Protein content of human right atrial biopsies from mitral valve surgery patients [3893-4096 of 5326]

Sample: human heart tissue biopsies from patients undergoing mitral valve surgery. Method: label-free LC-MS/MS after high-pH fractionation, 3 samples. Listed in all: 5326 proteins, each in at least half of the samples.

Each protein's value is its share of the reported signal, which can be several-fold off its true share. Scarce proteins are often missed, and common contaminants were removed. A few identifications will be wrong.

rank	gene	abundance (ppm)	seen in
3893	SELENOM	4.2	3/3
3894	WDR5	4.2	3/3
3895	TXLNA	4.2	3/3
3896	UBA7	4.2	3/3
3897	USP4	4.2	3/3
3898	COBLL1	4.2	3/3
3899	KIF13B	4.2	3/3
3900	TRIO	4.2	3/3
3901	ATG5	4.2	3/3
3902	POLR2H	4.2	3/3
3903	WIPI1	4.2	3/3
3904	SURF4	4.2	3/3
3905	FCHO2	4.2	3/3
3906	NISCH	4.2	3/3
3907	TIMM23	4.2	3/3
3908	PLCG2	4.2	3/3
3909	GSDME	4.1	3/3
3910	SRA1	4.1	3/3
3911	MRM3	4.1	3/3
3912	LMOD3	4.1	3/3
3913	SH3D19	4.1	3/3
3914	ARFGAP3	4.1	3/3
3915	DOCK4	4.1	2/3
3916	TOMM7	4.1	3/3
3917	NRIP2	4.1	3/3
3918	PDZD11	4.1	3/3
3919	LCLAT1	4.1	3/3
3920	LMAN2L	4.1	3/3
3921	EBP	4.1	3/3
3922	PECR	4.1	3/3
3923	PIN4	4.1	3/3
3924	INA	4.1	2/3
3925	TMED2	4.1	2/3
3926	TMEM177	4.1	3/3
3927	PLXDC2	4.1	3/3
3928	COG5	4.1	3/3
3929	STAB1	4	3/3
3930	RPAP3	4	3/3
3931	RPS27	4	3/3
3932	BORCS6	4	3/3
3933	PARP4	4	3/3
3934	GBP2	4	3/3
3935	RNF7	4	3/3
3936	NAA35	4	3/3
3937	TRIM3	4	3/3
3938	NXN	4	3/3
3939	PXDNL	4	3/3
3940	UQCC3	4	3/3
3941	JAM2	4	3/3
3942	PRTN3	4	3/3
3943	GNAI1	4	3/3
3944	KTI12	4	2/3
3945	NDE1	3.9	3/3
3946	ELN	3.9	3/3
3947	CXCL12	3.9	3/3
3948	CLIP2	3.9	3/3
3949	CWC15	3.9	3/3
3950	SYNJ1	3.9	3/3
3951	PDPK1	3.9	3/3
3952	HSDL1	3.9	3/3
3953	ALG2	3.9	3/3
3954	GM2A	3.9	3/3
3955	NUDT15	3.9	3/3
3956	RAB9A	3.9	3/3
3957	NSMCE1	3.9	3/3
3958	AP2S1	3.9	3/3
3959	CIAO2B	3.9	3/3
3960	CREG1	3.9	3/3
3961	RABGEF1	3.9	3/3
3962	CREB1/ATF1	3.9	3/3
3963	CPE	3.9	3/3
3964	RABGGTB	3.9	3/3
3965	VARS2	3.9	3/3
3966	LCN2	3.9	3/3
3967	GHITM	3.9	2/3
3968	SAMD4A	3.9	3/3
3969	HMGN5	3.9	3/3
3970	DIP2A	3.8	3/3
3971	LIN7A	3.8	3/3
3972	GPLD1	3.8	3/3
3973	RAB31	3.8	3/3
3974	IFITM3	3.8	2/3
3975	ZZEF1	3.8	3/3
3976	PPP2R3A	3.8	3/3
3977	PPP1R8	3.8	3/3
3978	SRC	3.8	3/3
3979	MPZL1	3.8	3/3
3980	RNF14	3.8	3/3
3981	PRG4	3.8	3/3
3982	ADISSP	3.8	3/3
3983	MEAK7	3.8	3/3
3984	IKBKG	3.8	3/3
3985	PCOLCE2	3.8	3/3
3986	ERLIN1	3.8	3/3
3987	ELP3	3.8	3/3
3988	CC2D1B	3.8	3/3
3989	NUP155	3.8	3/3
3990	CPN1	3.8	3/3
3991	HLCS	3.8	3/3
3992	DIS3	3.8	3/3
3993	GALNT16	3.8	3/3
3994	TRIM26	3.8	3/3
3995	CENPF	3.8	2/3
3996	KIF1A	3.8	3/3
3997	SLFN5	3.8	3/3
3998	TRMU	3.7	3/3
3999	SLC25A22	3.7	3/3
4000	DPH5	3.7	3/3
4001	EML3	3.7	3/3
4002	HLA-DQB1	3.7	2/3
4003	FAM177A1	3.7	3/3
4004	PPFIA1	3.7	3/3
4005	RPUSD2	3.7	3/3
4006	PIP5K1C	3.7	3/3
4007	PYCR2	3.7	3/3
4008	GLA	3.7	3/3
4009	RECK	3.7	3/3
4010	TRAPPC4	3.7	3/3
4011	PRAF2	3.7	3/3
4012	ABI2	3.7	3/3
4013	UBL7	3.7	3/3
4014	GANC	3.7	3/3
4015	CWF19L1	3.7	3/3
4016	DDX23	3.7	3/3
4017	DBH	3.7	3/3
4018	AVEN	3.7	3/3
4019	FMR1	3.7	3/3
4020	EIF2B5	3.7	3/3
4021	ATRX	3.7	3/3
4022	PSMB10	3.7	3/3
4023	CAD	3.7	3/3
4024	ZNF326	3.7	3/3
4025	ARHGEF17	3.6	3/3
4026	GPC4	3.6	3/3
4027	SLC4A4	3.6	3/3
4028	PIK3C3	3.6	3/3
4029	COG7	3.6	3/3
4030	C1orf50	3.6	3/3
4031	ADD2	3.6	3/3
4032	NOP10	3.6	3/3
4033	SHPK	3.6	3/3
4034	GALK2	3.6	3/3
4035	AMPD3	3.6	3/3
4036	PTRH1	3.6	3/3
4037	STK10	3.6	3/3
4038	TAOK3	3.6	3/3
4039	NOS3	3.6	3/3
4040	OGFR	3.6	3/3
4041	ZFPL1	3.6	3/3
4042	ERAL1	3.6	3/3
4043	ADCK1	3.6	3/3
4044	FMNL3	3.6	3/3
4045	SLC25A16	3.6	2/3
4046	SDF2	3.6	3/3
4047	PDE4DIP	3.6	3/3
4048	AIF1	3.6	3/3
4049	NEMF	3.6	3/3
4050	DAAM1	3.6	3/3
4051	PRKAB1	3.6	3/3
4052	PM20D2	3.5	3/3
4053	TMEM70	3.5	2/3
4054	HDAC1	3.5	3/3
4055	SAFB2	3.5	3/3
4056	ACP2	3.5	3/3
4057	RPS10	3.5	3/3
4058	PATJ	3.5	3/3
4059	NUDT12	3.5	3/3
4060	CHMP7	3.5	3/3
4061	GBP4	3.5	3/3
4062	TOP1	3.5	3/3
4063	AFG2A	3.5	3/3
4064	LUC7L3	3.5	3/3
4065	CASKIN2	3.5	3/3
4066	PCSK1N	3.5	3/3
4067	ANTXR1	3.5	3/3
4068	DDX19B	3.5	3/3
4069	STX2	3.5	3/3
4070	MARCHF5	3.5	3/3
4071	RAD21	3.5	3/3
4072	PTK7	3.5	3/3
4073	SON	3.5	3/3
4074	TRAK2	3.5	2/3
4075	GPCPD1	3.5	3/3
4076	PEX14	3.5	3/3
4077	PPP3CC	3.5	3/3
4078	MYCBP2	3.5	2/3
4079	STRIP2	3.5	3/3
4080	ASCC3	3.5	3/3
4081	DHX36	3.5	3/3
4082	NUP88	3.5	3/3
4083	EMC10	3.5	3/3
4084	PPP3R1	3.4	3/3
4085	TEX264	3.4	3/3
4086	GPX8	3.4	3/3
4087	ADGRE5	3.4	3/3
4088	SLTM	3.4	3/3
4089	DCAF7	3.4	3/3
4090	ARPP19	3.4	3/3
4091	DNAJC5	3.4	3/3
4092	IGFBP6	3.4	3/3
4093	VIT	3.4	3/3
4094	EFNB1	3.4	3/3
4095	SAP18	3.4	3/3
4096	RAB13	3.4	3/3